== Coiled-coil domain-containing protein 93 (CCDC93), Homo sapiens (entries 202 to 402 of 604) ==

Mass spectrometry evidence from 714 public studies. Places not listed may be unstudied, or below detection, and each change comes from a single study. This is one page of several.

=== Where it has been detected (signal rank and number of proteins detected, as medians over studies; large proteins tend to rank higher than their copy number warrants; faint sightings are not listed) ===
BJ-5ta cells	#2600 of 6400 (1 study)
skin fibroblasts	#2200 of 4400 (7 studies, 1700 to 3500)
LS1034 cells	#2900 of 7900 (1 study)
fibroblasts	#2800 of 7000 (4 studies, 1600 to 4100)
THP-1 macrophages (Homo sapiens with Vaccinia virus)	#2800 of 7200 (1 study)
platelets	#2000 of 3500 (3 studies, 1500 to 2600)
CD4+ CAR-T cells	#2400 of 5100 (1 study)
skin organoid epidermis	#2800 of 7100 (1 study)
Caco-2 cells	#2600 of 6000 (4 studies, 2500 to 3000)
U937 cells	#2500 of 5800 (5 studies, 1900 to 2800)
temporal cortex	#2300 of 4800 (2 studies, 1400 to 3200)
A549 cells	#2700 of 6700 (22 studies, middle half 2000 to 3100)
VCaP cells	#2800 of 7100 (1 study)
MCF10A cells	#2900 of 7300 (4 studies, 1300 to 3400)
dermal lymphatic endothelial cells	#2300 of 4600 (1 study)
liver	#2400 of 5200 (10 studies, middle half 2200 to 2600)
melanoma	#2900 of 7300 (3 studies, 2200 to 2900)
GAMG cells	#2800 of 7000 (2 studies, 2800 to 2900)
metastatic pancreatic ductal adenocarcinoma tumor	#2800 of 7000 (1 study)
double-positive cells	#2600 of 5800 (1 study)
memory T cells	#2500 of 5500 (1 study)
Flp-In 293 cells	#3000 of 7700 (1 study)
HaCaT cells (Homo sapiens with Human alphaherpesvirus 1)	#2600 of 5800 (1 study)
THP-1 cells	#2700 of 6100 (10 studies, middle half 2500 to 3300)
RKO cells	#2900 of 7000 (5 studies, 1700 to 3500)
olfactory mucosa	#2000 of 3300 (1 study)
HLE-B3 cells	#2300 of 4600 (1 study)
colon submucosa/wall	#1900 of 3000 (1 study)
D283 Med cells	#3400 of 9600 (1 study)
OVCAR-8 cells	#2800 of 6600 (1 study)
Flp-In T-REx 293 cells	#3200 of 8300 (1 study)
ML-2 cells	#2600 of 5800 (1 study)
bone marrow mesenchymal stromal cells	#2400 of 4800 (2 studies, 2300 to 2500)
OMM2.5 cells	#2000 of 3400 (1 study)
MCF-7 cells	#2900 of 7000 (14 studies, middle half 2500 to 3200)
EOL-1 cells	#2700 of 5900 (1 study)
monocyte-derived mature dendritic cells	#2200 of 3900 (1 study)
KM12 cells	#2300 of 4300 (1 study)
granulosa cells	#2600 of 5700 (1 study)
SIG-M5 cells	#2700 of 5800 (1 study)
SCC13 cells	#2300 of 4400 (1 study)
aortic smooth muscle cells	#2600 of 5300 (1 study)
Calu-3 cells	#3000 of 7400 (2 studies, 2900 to 3200)
Huh7 cells (Homo sapiens with MERS coronavirus)	#2900 of 6900 (1 study)
KMS-34 cells	#2400 of 4700 (1 study)
cortical organoids	#2500 of 4900 (4 studies, 2200 to 3700)
neurons	#2700 of 5800 (1 study)
AGS cells	#2600 of 5300 (3 studies, 2500 to 3800)
coronary artery smooth muscle cells	#2100 of 3600 (2 studies, 2100 to 2200)
exocrine pancreas	#2700 of 5800 (2 studies, 1900 to 3500)
HFF-1 cells (Homo sapiens with Human betaherpesvirus 5)	#2500 of 5100 (1 study)
PSN1 cells	#3400 of 8900 (1 study)
HL-60 cells	#2700 of 5700 (3 studies, 2400 to 2800)
carotid atherosclerotic plaque	#2400 of 4400 (1 study)
Mono-Mac-6 cells	#2800 of 6000 (1 study)
OCI-AML5 cells	#2800 of 5900 (1 study)
pancreatic stroma	#2600 of 5300 (1 study)
fibroblasts (Homo sapiens with Human betaherpesvirus 5)	#3000 of 6900 (1 study)
LS174T cells	#2800 of 6000 (1 study)
SK-MEL-147 cells	#3200 of 8000 (1 study)
MM6 cells	#2800 of 5900 (1 study)
colorectal tumor	#3600 of 10000 (1 study)
HFF-1 cells (Homo sapiens with Monkeypox virus)	#2000 of 3000 (1 study)
RPE1 cells	#2400 of 4200 (2 studies, 2000 to 2800)
Jurkat cells	#3100 of 7100 (10 studies, middle half 2400 to 3400)
cerebral cortex	#2900 of 6200 (2 studies, 2700 to 3100)
CA1 region of hippocampus	#2700 of 5300 (1 study)
LM3 cells	#2600 of 5300 (1 study)
293T cells	#3200 of 7600 (1 study)
293T cells (Homo sapiens with Severe acute respiratory syndrome coronavirus 2)	#3200 of 7600 (1 study)
PC-3 cells	#3100 of 7200 (6 studies, 1600 to 4200)
SEM cells	#3300 of 8100 (1 study)
pancreas	#2900 of 6200 (3 studies, 2700 to 3100)
PLB-985 cells	#2800 of 5900 (1 study)
entorhinal cortex	#2600 of 4800 (1 study)
interventricular septum	#2700 of 5400 (1 study)
skull	#2600 of 5100 (1 study)
primary hepatocytes	#2700 of 5400 (2 studies, 2500 to 2900)
THP-1 macrophages	#2800 of 5500 (7 studies, 2000 to 3100)
Huh7 cells (Homo sapiens with Severe acute respiratory syndrome coronavirus 2)	#2800 of 5900 (2 studies, 2000 to 3700)
colon	#2500 of 4400 (4 studies, 1800 to 3100)
proximal tubular epithelial cells	#3000 of 6400 (1 study)
HaCaT cells	#3100 of 7100 (4 studies, 2500 to 3800)
BLM cells	#3300 of 7700 (1 study)
glioma stem cells	#3400 of 8500 (2 studies, 2800 to 4100)
SH-SY5Y cells	#3300 of 8000 (10 studies, middle half 3000 to 4200)
HepG2 cells	#3200 of 7400 (14 studies, middle half 2800 to 3600)
NCI-H1568 cells	#3200 of 7200 (1 study)
MIA PaCa-2 cells	#3100 of 6900 (4 studies, 2100 to 5800)
DLD-1 cells	#3500 of 8900 (3 studies, 3000 to 4300)
monocyte-derived mature dendritic cells (Homo sapiens with Human alphaherpesvirus 1)	#2300 of 3900 (1 study)
brain organoids (Homo sapiens with Oropouche virus)	#2700 of 5200 (1 study)
skin tumor	#3000 of 6500 (1 study)
SET-2 cells	#2900 of 5900 (1 study)
CD4+CCR6+ T cells	#2700 of 5000 (1 study)
T cells	#2700 of 5300 (2 studies, 2700 to 2800)
THP-1 cells (Homo sapiens with Semliki Forest virus)	#2600 of 4900 (1 study)
vertebra	#2800 of 5700 (1 study)
ME-1 cells	#2900 of 5800 (1 study)
astrocytes	#2600 of 4800 (2 studies, 2100 to 3100)
SNU-C5 cells (Homo sapiens with Escherichia coli)	#3600 of 9100 (1 study)
SW480 cells	#3200 of 6900 (7 studies, 2600 to 3900)
dentate gyrus	#2600 of 4900 (1 study)
OV81.2 cells	#3200 of 7200 (1 study)
OCI-AML2 cells	#2800 of 5200 (2 studies, 2600 to 2900)
HT-29 cells	#3500 of 8300 (4 studies, 1800 to 3700)
PL-21 cells	#2900 of 5700 (1 study)
SNU-C5 cells	#3400 of 8000 (1 study)
hippocampus	#2500 of 4200 (3 studies, 2300 to 2700)
pancreatic stellate cells	#2500 of 4200 (1 study)
ERα-CALUX cells	#2600 of 4700 (1 study)
bone marrow plasma cells	#3000 of 5900 (1 study)
WM239A cells	#3300 of 7200 (1 study)
naive T cells	#2800 of 5400 (1 study)
tumor pericytes	#2900 of 5600 (1 study)
telencephalic organoids	#3000 of 5900 (1 study)
low-density neutrophils	#2100 of 3100 (1 study)
Tig120 fibroblasts	#2300 of 3500 (1 study)
mature monocyte-derived dendritic cells (Homo sapiens with human herpesvirus 2)	#2400 of 3800 (1 study)
neural progenitor cells	#3300 of 7300 (3 studies, 2700 to 4300)
IGROV1 cells	#2800 of 5200 (1 study)
germinal vesicle oocytes	#3000 of 6000 (1 study)
CD8+ CAR-T cells	#3100 of 6400 (1 study)
MOLT-4 cells	#2900 of 5600 (2 studies)
iPSC-derived astrocytes	#3200 of 6800 (4 studies, 2900 to 3600)
TT cells	#3500 of 8100 (1 study)
limbal epithelial stem cells	#2500 of 4100 (1 study)
ileum	#2300 of 3500 (1 study)
monocyte-derived mature dendritic cells (Homo sapiens with Human alphaherpesvirus 2)	#2400 of 3900 (1 study)
RPTEC/TERT1 cells	#2500 of 4000 (1 study)
Merkel cell carcinoma xenograft tumor (Homo sapiens with Mus musculus)	#4100 of 11000 (1 study)
temporal artery	#2600 of 4200 (1 study)
myoblasts	#2300 of 3400 (1 study)
acute myeloid leukemia cells	#2600 of 4300 (1 study)
Ewing sarcoma cells	#3400 of 7300 (1 study)
SKM-1 cells	#3100 of 6000 (1 study)
pancreatic cancer cells	#3300 of 7000 (2 studies, 3100 to 3600)
keratinocytes	#2600 of 4400 (2 studies)
meibomian gland carcinoma cells	#2400 of 3800 (1 study)
pheochromocytoma cells	#2400 of 3600 (1 study)
umbilical vein endothelial cells	#3000 of 5900 (3 studies, 2300 to 3200)
oral squamous cell carcinoma	#2700 of 4600 (1 study)
T2 cells	#2700 of 4700 (1 study)
NCI-H1975 cells	#3500 of 7900 (1 study)
prostate cancer organoids	#3400 of 7100 (1 study)
skeletal muscle myotubes	#2300 of 3300 (1 study)
thyroid gland	#2600 of 4100 (2 studies, 2200 to 2900)
iPSC-derived cardiac cells	#3300 of 6800 (1 study)
EBC-1 cells	#3400 of 7100 (1 study)
BT-474 cells	#3100 of 6100 (3 studies, 2100 to 4200)
brain microvascular endothelial cells	#2900 of 5100 (4 studies, 2300 to 3800)
colon mucosa	#2700 of 4600 (2 studies, 2200 to 3200)
HEK293 cells	#3400 of 7100 (25 studies, middle half 2700 to 4200)
HEK293T cells	#3400 of 7100 (20 studies, middle half 2200 to 4000)
NB4 cells	#2800 of 4900 (2 studies, 2400 to 3300)
U251 cells	#3300 of 6600 (2 studies, 3200 to 3300)
ovarian tumor	#3500 of 7300 (3 studies, 2800 to 3600)
UT-7 cells	#3100 of 5900 (1 study)
MD55A3 cells	#3500 of 7700 (1 study)
mature monocyte-derived dendritic cells (Homo sapiens with human herpesvirus 1)	#2500 of 3800 (1 study)
iPSC-derived myoblasts	#3100 of 5700 (1 study)
SD-1 cells	#3100 of 5700 (1 study)
Ramos cells	#3300 of 6700 (2 studies, 3300 to 3400)
A431 cells	#3200 of 6200 (2 studies, 3100 to 3300)
tumor-associated macrophages	#2800 of 4700 (2 studies, 1300 to 4300)
cholangiocytes	#3500 of 7500 (1 study)
iPSC-derived midbrain progenitor cells	#3300 of 6700 (1 study)
NIH:OVCAR-3 cells	#2900 of 4900 (1 study)
KM12C cells	#3400 of 6800 (1 study)
OPM-2 cells	#3700 of 8100 (1 study)
Huh7 cells (Homo sapiens with SARS coronavirus)	#3300 of 6500 (1 study)
AsPC-1 cells	#3400 of 6700 (1 study)
SK-N-BE(2) cells	#3400 of 6800 (2 studies, 2700 to 4100)
OVCAR-3 cells	#3800 of 8700 (2 studies, 3500 to 4100)
Huh7 cells	#3600 of 7600 (7 studies, 2500 to 4400)
2-cell embryo	#3200 of 6100 (1 study)
peripheral blood leukocytes	#2600 of 4100 (1 study)
IMR-90 cells	#3600 of 7500 (1 study)
HEK293 Flp-In cells	#3800 of 8400 (1 study)
colon goblet cells	#3400 of 6800 (1 study)
iPSC-derived neurons	#3600 of 7500 (4 studies, 2300 to 5400)
MEG-01 cells	#3600 of 7300 (2 studies, 3000 to 4100)
SUM159PT cells	#3200 of 6000 (4 studies, 3100 to 3700)
H460 cells	#3400 of 6500 (1 study)
KG-1 cells	#3200 of 6000 (1 study)
astrocytes (Homo sapiens with Severe acute respiratory syndrome coronavirus 2)	#3100 of 5600 (1 study)
head and neck squamous cell carcinoma tumor	#4000 of 9200 (1 study)
endothelial cells	#2800 of 4300 (1 study)
H1299 cells	#3700 of 7500 (2 studies, 3600 to 3700)
lung microvascular endothelial cells	#2900 of 4600 (1 study)
iPSC-derived midbrain dopaminergic neurons	#3500 of 6800 (2 studies)
CD34+ bone marrow cells	#2700 of 4100 (1 study)
hepatic stellate cells	#3400 of 6400 (1 study)
embryonic stem cells	#4100 of 9300 (2 studies, 4000 to 4200)
OVSAHO cells	#3000 of 5000 (1 study)
PNT1A cells	#3100 of 5300 (1 study)
pelvis	#3100 of 5400 (1 study)
thoracic aorta	#3500 of 6800 (1 study)
KURAMOCHI cells	#3000 of 5100 (1 study)
Panc 10.05 cells	#3100 of 5500 (1 study)
dental pulp stem cells	#2800 of 4400 (1 study)